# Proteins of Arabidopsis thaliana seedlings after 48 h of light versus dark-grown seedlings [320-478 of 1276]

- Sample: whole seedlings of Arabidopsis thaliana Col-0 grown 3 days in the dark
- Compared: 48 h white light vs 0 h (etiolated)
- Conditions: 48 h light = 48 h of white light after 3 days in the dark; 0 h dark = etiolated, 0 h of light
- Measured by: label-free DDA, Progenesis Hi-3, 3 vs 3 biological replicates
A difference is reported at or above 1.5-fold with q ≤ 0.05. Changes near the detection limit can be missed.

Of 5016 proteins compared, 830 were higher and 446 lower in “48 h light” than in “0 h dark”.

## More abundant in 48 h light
- RPS6 (Small ribosomal subunit protein bS6c) [Q8VY91] | 7.5-fold, 3/3 agree, q=9e-05
- ATPD (ATP synthase subunit delta, chloroplastic) [Q9SSS9] | 7.4-fold, 3/3 agree, q=9e-05
- LHCA4 (Chlorophyll a-b binding protein 4, chloroplastic) [P27521] | 7.4-fold, 3/3 agree, q=0.02
- At3g29760 (Mitochondrial import inner membrane translocase subunit TIM50) [AT3G29760] | 7.4-fold, 3/3 agree, q=0.02
- GBSS1 (Granule-bound starch synthase 1, chloroplastic/amyloplastic) [Q9MAQ0] | 7.3-fold, 3/3 agree, q=0.03
- PER22 (Peroxidase 22) [P24102] | 7.3-fold, 3/3 agree, q=0.0003
- PGK1 (Phosphoglycerate kinase 1, chloroplastic) [Q9LD57] | 7.3-fold, 3/3 agree, q=0.0005
- rps4 (Small ribosomal subunit protein uS4c) [P56799] | 7.2-fold, 3/3 agree, q=0.003
- ISE2 (DExH-box ATP-dependent RNA helicase DExH15 chloroplastic) [B9DFG3] | 7.1-fold, 3/3 agree, q=0.007
- At3g17930 (DAC) [AT3G17930] | 7.1-fold, 3/3 agree, q=0.004
- CHS (Chalcone synthase) [P13114] | 7.1-fold, 3/3 agree, q=0.002
- SSL4 (Protein STRICTOSIDINE SYNTHASE-LIKE 4) [Q9SD07] | 7.1-fold, 3/3 agree, q=0.009
- ndhI (NAD(P)H-quinone oxidoreductase subunit I, chloroplastic) [P56755] | 7.1-fold, 3/3 agree, q=0.0007
- PAP1 (Probable plastid-lipid-associated protein 1, chloroplastic) [O81439] | 7-fold, 3/3 agree, q=0.0008
- PSAE2 (Photosystem I reaction center subunit IV B, chloroplastic) [Q9S714] | 7-fold, 3/3 agree, q=0.0003
- rps2 (Small ribosomal subunit protein uS2c) [P56797] | 7-fold, 3/3 agree, q=0.004
- ABC1K1 (Protein ACTIVITY OF BC1 COMPLEX KINASE 1, chloroplastic) [Q8RWG1] | 7-fold, 3/3 agree, q=0.04
- GLU1 (Ferredoxin-dependent glutamate synthase 1, chloroplastic/mitochondrial) [Q9ZNZ7] | 6.9-fold, 3/3 agree, q=0.0003
- RPL4 (Large ribosomal subunit protein uL4c) [O50061] | 6.9-fold, 3/3 agree, q=9e-05
- rps19 (Small ribosomal subunit protein uS19c) [P56808] | 6.8-fold, 3/3 agree, q=0.003
- FTSH5 (ATP-dependent zinc metalloprotease FTSH 5, chloroplastic) [Q9FH02] | 6.8-fold, 3/3 agree, q=0.0001
- RPE (Ribulose-5-phosphate-3-epimerase, chloroplastic) [Q9SAU2] | 6.8-fold, 3/3 agree, q=0.0001
- PDX2 (Probable pyridoxal 5'-phosphate synthase subunit PDX2) [Q8LAD0] | 6.8-fold, 3/3 agree, q=0.003
- CYP26-2 (Peptidyl-prolyl cis-trans isomerase CYP26-2, chloroplastic) [F4HTT6] | 6.8-fold, 3/3 agree, q=0.03
- PTI12 (PTI1-like tyrosine-protein kinase 2) [O49339] | 6.7-fold, 3/3 agree, q=0.0004
- AT5G17170.1 | 6.7-fold, 3/3 agree, q=0.003
- OVA1 (Methionine--tRNA ligase, chloroplastic/mitochondrial) [Q9M2T9] | 6.7-fold, 3/3 agree, q=0.0008
- GUN4 (Tetrapyrrole-binding protein, chloroplastic) [Q9LX31] | 6.7-fold, 3/3 agree, q=0.02
- CCS1 (Cytochrome c biogenesis protein CCS1, chloroplastic) [Q9XIA4] | 6.7-fold, 3/3 agree, q=0.01
- At1g64355 (1-acyl-sn-glycerol-3-phosphate acyltransferase) [AT1G64355] | 6.7-fold, 2/2 agree, q=0.02
- TIC55 (Protein TIC 55, chloroplastic) [Q9SK50] | 6.7-fold, 3/3 agree, q=0.006
- CBBY (CBBY-like protein) [Q94K71] | 6.6-fold, 3/3 agree, q=8e-05
- GDPDL1 (Glycerophosphodiester phosphodiesterase GDPDL1) [Q7Y208] | 6.6-fold, 3/3 agree, q=0.003
- CURT1A (Protein CURVATURE THYLAKOID 1A, chloroplastic) [O04616] | 6.6-fold, 3/3 agree, q=0.001
- At4g39970 (Haloacid dehalogenase-like hydrolase domain-containing protein At4g39970) [Q680K2] | 6.6-fold, 3/3 agree, q=0.0004
- RPL10 (Large ribosomal subunit protein uL10c) [Q9FY50] | 6.6-fold, 3/3 agree, q=0.0002
- At4g32260 (ATPase b'-subunit) [AT4G32260] | 6.5-fold, 3/3 agree, q=0.0001
- At3g07670 (Rubisco methyltransferase family protein) [AT3G07670] | 6.5-fold, 3/3 agree, q=0.002
- INVE (Alkaline/neutral invertase E, chloroplastic) [Q9FK88] | 6.5-fold, 3/3 agree, q=0.01
- PSBQ1 (Oxygen-evolving enhancer protein 3-1, chloroplastic) [Q9XFT3] | 6.5-fold, 3/3 agree, q=0.0005
- BAM3 (Beta-amylase 3, chloroplastic) [O23553] | 6.5-fold, 3/3 agree, q=0.002
- ABC1K3 (Protein ACTIVITY OF BC1 COMPLEX KINASE 3, chloroplastic) [Q9MA15] | 6.5-fold, 3/3 agree, q=0.004
- CYP37 (Peptidyl-prolyl cis-trans isomerase CYP37, chloroplastic) [P82869] | 6.5-fold, 3/3 agree, q=0.0006
- At4g09750 (NAD(P)-binding Rossmann-fold superfamily protein) [AT4G09750] | 6.5-fold, 3/3 agree, q=0.04
- FTSH1 (ATP-dependent zinc metalloprotease FTSH 1, chloroplastic) [Q39102] | 6.5-fold, 3/3 agree, q=0.0003
- HPR (Glycerate dehydrogenase HPR, peroxisomal) [Q9C9W5] | 6.4-fold, 3/3 agree, q=9e-05
- APR2 (5'-adenylylsulfate reductase 2, chloroplastic) [P92981] | 6.3-fold, 3/3 agree, q=0.03
- RPL15 (Large ribosomal subunit protein uL15c) [P25873] | 6.3-fold, 3/3 agree, q=0.007
- RPL11 (Large ribosomal subunit protein uL11c) [Q9MAP3] | 6.3-fold, 3/3 agree, q=9e-05
- At1g66130 (NAD(P)-binding Rossmann-fold superfamily protein) [AT1G66130] | 6.3-fold, 3/3 agree, q=0.004
- PRS1 (Ribose-phosphate pyrophosphokinase 1, chloroplastic) [Q42581] | 6.3-fold, 3/3 agree, q=0.02
- At5g58800 (Probable NAD(P)H dehydrogenase (quinone) FQR1-like 3) [Q9LUX9] | 6.3-fold, 3/3 agree, q=0.05
- TUFA (Elongation factor Tu, chloroplastic) [P17745] | 6.2-fold, 3/3 agree, q=8e-05
- LHCB4.3 (Chlorophyll a-b binding protein CP29.3, chloroplastic) [Q9S7W1] | 6.2-fold, 3/3 agree, q=0.05
- CBSX2 (CBS domain-containing protein CBSX2, chloroplastic) [Q9C5D0] | 6.1-fold, 3/3 agree, q=0.001
- STN8 (Serine/threonine-protein kinase STN8, chloroplastic) [Q9LZV4] | 6.1-fold, 3/3 agree, q=0.007
- LOX2 (Lipoxygenase 2, chloroplastic) [P38418] | 6.1-fold, 3/3 agree, q=0.0006
- At4g18810 (NAD(P)-binding Rossmann-fold superfamily protein) [AT4G18810] | 6.1-fold, 3/3 agree, q=0.0004
- XTH7 (Probable xyloglucan endotransglucosylase/hydrolase protein 7) [Q8LER3] | 6.1-fold, 3/3 agree, q=0.0004
- LSMT-L ([Fructose-bisphosphate aldolase]-lysine N-methyltransferase, chloroplastic) [Q9XI84] | 6-fold, 3/3 agree, q=0.0002
- atpE (ATP synthase epsilon chain, chloroplastic) [P09468] | 6-fold, 3/3 agree, q=0.0007
- HEME2 (Uroporphyrinogen decarboxylase 2, chloroplastic) [O22886] | 6-fold, 3/3 agree, q=0.0001
- rps15 (Small ribosomal subunit protein uS15c) [P56805] | 6-fold, 3/3 agree, q=0.0006
- rpl22 (Large ribosomal subunit protein uL22c) [P56795] | 5.9-fold, 3/3 agree, q=0.003
- CHLD (Magnesium-chelatase subunit ChlD, chloroplastic) [Q9SJE1] | 5.9-fold, 3/3 agree, q=0.0002
- THF1 (Protein THYLAKOID FORMATION 1, chloroplastic) [Q9SKT0] | 5.9-fold, 3/3 agree, q=0.0002
- PNSB1 (Photosynthetic NDH subunit of subcomplex B 1, chloroplastic) [Q9S9N6] | 5.9-fold, 3/3 agree, q=0.002
- At1g35340 (ATP-dependent protease La (LON) domain protein) [AT1G35340] | 5.9-fold, 3/3 agree, q=0.002
- PPL1 (PsbP-like protein 1, chloroplastic) [P82538] | 5.9-fold, 3/3 agree, q=0.001
- At3g02730 (Thioredoxin F1, chloroplastic) [Q9XFH8] | 5.9-fold, 3/3 agree, q=0.0002
- At2g23390 (Uncharacterized protein) [AT2G23390] | 5.8-fold, 3/3 agree, q=0.03
- MPH1 (Protein MAINTENANCE OF PSII UNDER HIGH LIGHT 1) [Q9FL44] | 5.8-fold, 3/3 agree, q=0.0001
- MRS2-11 (Magnesium transporter MRS2-11, chloroplastic) [Q058N4] | 5.8-fold, 3/3 agree, q=0.01
- At4g10000 (Thioredoxin family protein) [AT4G10000] | 5.8-fold, 3/3 agree, q=0.0008
- UGT78D2 (Flavonol 3-O-glucosyltransferase) [Q9LFJ8] | 5.8-fold, 3/3 agree, q=0.04
- ndhO (NAD(P)H-quinone oxidoreductase subunit O, chloroplastic) [Q9S829] | 5.8-fold, 3/3 agree, q=0.0006
- RPL3A (Large ribosomal subunit protein uL3c) [Q9SKX4] | 5.8-fold, 3/3 agree, q=0.0002
- At1g71500 (Uncharacterized protein At1g71500) [AT1G71500] | 5.8-fold, 3/3 agree, q=0.0003
- BAM2 (Beta-amylase 2, chloroplastic) [O65258] | 5.7-fold, 3/3 agree, q=0.008

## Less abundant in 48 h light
- TMK1/TMK2 (Receptor protein kinase TMK1) [P43298] | 2.8-fold, 3/3 agree, q=0.004
- UXS4 (UDP-glucuronic acid decarboxylase 4) [Q8S8T4] | 2.8-fold, 3/3 agree, q=0.01
- BXL2 (Probable beta-D-xylosidase 2) [Q94KD8] | 2.8-fold, 3/3 agree, q=0.004
- At1g29025 (Calcium-binding EF-hand family protein) [AT1G29025] | 2.8-fold, 3/3 agree, q=0.01
- CBL2 (Calcineurin B-like protein 2) [Q8LAS7] | 2.8-fold, 3/3 agree, q=0.004
- WDL4 (Protein WVD2-like 4) [Q9SJ62] | 2.8-fold, 3/3 agree, q=0.01
- AT3G49800.1 | 2.8-fold, 3/3 agree, q=0.006
- At3g07660 (Flocculation protein (DUF1296)) [AT3G07660] | 2.7-fold, 3/3 agree, q=0.02
- At3g05190 (Branched-chain-amino-acid aminotransferase-like protein 1) [Q8W0Z7] | 2.7-fold, 3/3 agree, q=0.02
- XTH17 (Probable xyloglucan endotransglucosylase/hydrolase protein 17) [O80803] | 2.7-fold, 3/3 agree, q=0.004
- At5g41770 (Crooked neck protein, putative / cell cycle protein) [AT5G41770] | 2.7-fold, 3/3 agree, q=0.04
- At5g55050 (GDSL esterase/lipase At5g55050) [Q9FIA1] | 2.7-fold, 3/3 agree, q=0.02
- FKBP12 (Peptidyl-prolyl cis-trans isomerase FKBP12) [Q8LGG0] | 2.7-fold, 3/3 agree, q=0.01
- At4g24920 (SecE/sec61-gamma protein transport protein) [AT4G24920] | 2.7-fold, 3/3 agree, q=0.03
- CYP83B1 (Cytochrome P450 83B1) [O65782] | 2.7-fold, 3/3 agree, q=0.02
- LRX2/LRX1 (Leucine-rich repeat extensin-like protein 2) [O48809] | 2.7-fold, 3/3 agree, q=0.04
- NET2D (Protein NETWORKED 2D) [F4IJK1] | 2.7-fold, 3/3 agree, q=0.03
- MLS (Malate synthase) [Q9LZC3] | 2.7-fold, 3/3 agree, q=0.003
- RAP74 (Transcription initiation factor IIF subunit alpha) [Q9SU25] | 2.6-fold, 3/3 agree, q=0.05
- GAUT4 (Probable galacturonosyltransferase 4) [Q93ZX7] | 2.6-fold, 3/3 agree, q=0.03
- PSL4 (Glucosidase 2 subunit beta) [Q9FM96] | 2.6-fold, 3/3 agree, q=0.05
- GEM (GLABRA2 expression modulator) [Q8S8F8] | 2.6-fold, 3/3 agree, q=0.01
- CCaP3 (Cytosolic calcium-binding protein 3) [Q9LX34] | 2.6-fold, 3/3 agree, q=0.03
- PTEN2A (Phosphatidylinositol 3,4,5-trisphosphate 3-phosphatase and protein-tyrosine-phosphatase PTEN2A) [Q9LT75] | 2.6-fold, 3/3 agree, q=0.01
- 3BETAHSD/D1/3BETAHSD/D2 (3beta-hydroxysteroid-dehydrogenase/decarboxylase isoform 1) [Q9FX01] | 2.6-fold, 3/3 agree, q=0.05
- At4g21020 (Late embryogenesis abundant protein (LEA) family protein) [AT4G21020] | 2.6-fold, 3/3 agree, q=0.01
- PDC3 (Pyruvate decarboxylase 3) [Q9M039] | 2.6-fold, 3/3 agree, q=0.03
- TIM44-2/TIM44-1 (Mitochondrial import inner membrane translocase subunit TIM44-2) [Q5XF06] | 2.6-fold, 3/3 agree, q=0.04
- NUDT1 (Nudix hydrolase 1) [Q9CA40] | 2.5-fold, 3/3 agree, q=0.008
- XTH8 (Probable xyloglucan endotransglucosylase/hydrolase protein 8) [Q8L9A9] | 2.5-fold, 3/3 agree, q=0.002
- XTH25 (Probable xyloglucan endotransglucosylase/hydrolase protein 25) [Q38907] | 2.5-fold, 3/3 agree, q=0.01
- ACA2/ACA7 (Calcium-transporting ATPase 2, plasma membrane-type) [O81108] | 2.5-fold, 3/3 agree, q=0.02
- At2g18540 (Vicilin-like seed storage protein At2g18540) [F4IQK5] | 2.5-fold, 3/3 agree, q=0.007
- At5g16730/At3g02930 (WEB family protein At5g16730, chloroplastic) [Q9LFE4] | 2.5-fold, 3/3 agree, q=0.01
- BHP (Serine/threonine-protein kinase 12) [Q93Z30] | 2.5-fold, 3/3 agree, q=0.05
- RTNLB1 (Reticulon-like protein B1) [Q9SUR3] | 2.5-fold, 3/3 agree, q=0.008
- PIP1-1 (Aquaporin PIP1-1) [P61837] | 2.5-fold, 3/3 agree, q=0.03
- CPSF73-I (Cleavage and polyadenylation specificity factor subunit 3-I) [Q9C952] | 2.5-fold, 3/3 agree, q=0.05
- CYS4 (Cysteine proteinase inhibitor 4) [Q84WT8] | 2.5-fold, 3/3 agree, q=0.006
- UMK2 (Probable UMP-CMP kinase 2) [Q6NMK6] | 2.5-fold, 3/3 agree, q=0.05
- KAKU4 (Protein KAKU4) [Q949W6] | 2.5-fold, 3/3 agree, q=0.04
- PMEI12 (Pectinesterase inhibitor 12) [Q9FJR5] | 2.5-fold, 3/3 agree, q=0.004
- At5g14790 (TOG domain-containing protein) [AT5G14790] | 2.5-fold, 3/3 agree, q=0.02
- VTE4 (Tocopherol O-methyltransferase, chloroplastic) [Q9ZSK1] | 2.4-fold, 3/3 agree, q=0.005
- DCI1 (Delta(3,5)-Delta(2,4)-dienoyl-CoA isomerase, peroxisomal) [Q9FHR8] | 2.4-fold, 3/3 agree, q=0.009
- BAM5 (Beta-amylase 5) [P25853] | 2.4-fold, 3/3 agree, q=0.02
- At4g18970 (GDSL esterase/lipase At4g18970) [Q93YW8] | 2.4-fold, 3/3 agree, q=0.003
- SOT8 (Cytosolic sulfotransferase 8) [Q9FX56] | 2.4-fold, 3/3 agree, q=0.02
- MBF1A (Multiprotein-bridging factor 1a) [Q9SJI8] | 2.4-fold, 3/3 agree, q=0.01
- AT5G43960.1 | 2.4-fold, 3/3 agree, q=0.03
- RABG2 (Ras-related protein RABG2) [Q9SJ11] | 2.4-fold, 3/3 agree, q=0.03
- AT5G08450.1 | 2.4-fold, 3/3 agree, q=0.005
- At5g45510 (Probable disease resistance protein At5g45510) [Q8VZC7] | 2.3-fold, 3/3 agree, q=0.03
- AAE18 (Probable acyl-activating enzyme 18, peroxisomal) [Q84P17] | 2.3-fold, 3/3 agree, q=0.03
- WIN2 (Probable protein phosphatase 2C 59) [Q8RXV3] | 2.3-fold, 3/3 agree, q=0.03
- PFP-BETA1 (Pyrophosphate--fructose 6-phosphate 1-phosphotransferase subunit beta 1) [Q8W4M5] | 2.3-fold, 3/3 agree, q=0.003
- CCaP1 (Cytosolic calcium-binding protein 1) [Q9SXE9] | 2.3-fold, 3/3 agree, q=0.01
- At5g27410 (Branched-chain-amino-acid aminotransferase-like protein 2) [Q9ASR4] | 2.3-fold, 3/3 agree, q=0.004
- PP2AB2 (Serine/threonine protein phosphatase 2A 55 kDa regulatory subunit B beta isoform) [Q39247] | 2.3-fold, 3/3 agree, q=0.04
- BZIP30 (bZIP transcription factor 30) [Q9SIG8] | 2.3-fold, 3/3 agree, q=0.05
- At5g65910 (BSD domain-containing protein) [AT5G65910] | 2.3-fold, 3/3 agree, q=0.02
- SCPL40 (Serine carboxypeptidase-like 40) [Q0WRX3] | 2.3-fold, 3/3 agree, q=0.02
- PVA21 (Vesicle-associated protein 2-1) [Q9LVU1] | 2.3-fold, 3/3 agree, q=0.005
- ELF5A-3 (Eukaryotic translation initiation factor 5A-3) [Q9C505] | 2.3-fold, 3/3 agree, q=0.002
- I-2 (Protein phosphatase inhibitor 2) [Q9LTK0] | 2.3-fold, 3/3 agree, q=0.04
- MEBL (Membrane protein of ER body-like protein) [Q8LPT3] | 2.3-fold, 3/3 agree, q=0.01
- P4H2 (Prolyl 4-hydroxylase 2) [F4JAU3] | 2.3-fold, 3/3 agree, q=0.01
- At1g64390 (Endoglucanase 6) [Q42059] | 2.3-fold, 3/3 agree, q=0.02
- SRK2G/SRK2H (Serine/threonine-protein kinase SRK2G) [P43292] | 2.2-fold, 3/3 agree, q=0.006
- LPAT2 (1-acyl-sn-glycerol-3-phosphate acyltransferase 2) [Q8LG50] | 2.2-fold, 3/3 agree, q=0.01
- At3g05500 (REF/SRPP-like protein At3g05500) [Q9MA63] | 2.2-fold, 3/3 agree, q=0.02
- At1g52360 (Coatomer subunit beta'-2) [Q9C827] | 2.2-fold, 3/3 agree, q=0.02
- At1g06070 (BZIP domain-containing protein) [AT1G06070] | 2.2-fold, 3/3 agree, q=0.04
- BIG5 (Brefeldin A-inhibited guanine nucleotide-exchange protein 5) [F4IXW2] | 2.2-fold, 3/3 agree, q=0.04
- At2g45060 (Alanine-tRNA ligase) [AT2G45060] | 2.2-fold, 3/3 agree, q=0.007
- NAGLU (Alpha-N-acetylglucosaminidase) [Q9FNA3] | 2.2-fold, 3/3 agree, q=0.01
- GDPD2 (Glycerophosphodiester phosphodiesterase GDPD2) [Q9FLM1] | 2.2-fold, 3/3 agree, q=0.05
- OBAP1A (Oil body-associated protein 1A) [Q9ZVY7] | 2.2-fold, 3/3 agree, q=0.009
- AGD8 (Probable ADP-ribosylation factor GTPase-activating protein AGD8) [Q8H100] | 2.2-fold, 3/3 agree, q=0.03
- MFP2 (Peroxisomal fatty acid beta-oxidation multifunctional protein MFP2) [Q9ZPI5] | 2.2-fold, 3/3 agree, q=0.03